Drosophila melanogaster Mitochondrial inner membrane protease ATP23 (Dmel\CG5131)

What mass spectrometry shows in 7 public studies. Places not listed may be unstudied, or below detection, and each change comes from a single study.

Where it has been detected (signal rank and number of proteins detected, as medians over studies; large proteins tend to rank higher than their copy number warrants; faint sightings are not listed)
flight muscle	no. 1400 of 2200 (1 study)
prepupa	no. 2500 of 6900 (1 study)
larva	no. 2300 of 5100 (2 studies, 1800 to 2800)
head	no. 3200 of 5800 (2 studies, 2700 to 3700)

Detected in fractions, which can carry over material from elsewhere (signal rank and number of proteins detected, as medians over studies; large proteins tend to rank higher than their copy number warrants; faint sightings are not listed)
L2-4 cells, chromatin	no. 840 of 3400 (1 study)
L2-4 cells, soluble nuclear extract	no. 1000 of 3800 (1 study)

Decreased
salm knockdown vs wild type — indirect flight muscles of adult Drosophila melanogaster — 1.7x (n=2)

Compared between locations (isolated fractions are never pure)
jump muscle vs flight muscle — Drosophila melanogaster — 4.1x lower (n=2)